## Os04g0485100 – Serine/threonine protein phosphatase 2A regulatory subunit in Oryza sativa

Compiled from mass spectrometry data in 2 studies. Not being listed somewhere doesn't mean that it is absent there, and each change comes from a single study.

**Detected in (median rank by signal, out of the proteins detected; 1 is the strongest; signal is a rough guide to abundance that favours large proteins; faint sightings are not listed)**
• seed	no. 2500 of 6000 (1 study)
• leaf	no. 3200 of 7000 (2 studies, 2400 to 4000)

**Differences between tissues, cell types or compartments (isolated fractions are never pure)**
• seed vs leaf, in Oryza sativa: 1.7x higher (n=3)